## GTF2H4 (General transcription factor IIH subunit 4) in Chlorocebus sabaeus [A0A0D9R7H6]

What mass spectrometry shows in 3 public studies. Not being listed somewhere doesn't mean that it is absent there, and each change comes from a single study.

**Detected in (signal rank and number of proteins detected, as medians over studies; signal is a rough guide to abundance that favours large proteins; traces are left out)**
COS-7 cells  no. 2900 of 7900 (1 study)
Vero E6 cells (Chlorocebus sabaeus with Severe acute respiratory syndrome coronavirus 2)  no. 3000 of 5200 (2 studies, 2500 to 3500)
Vero E6 cells  no. 3200 of 5100 (2 studies, 2700 to 3600)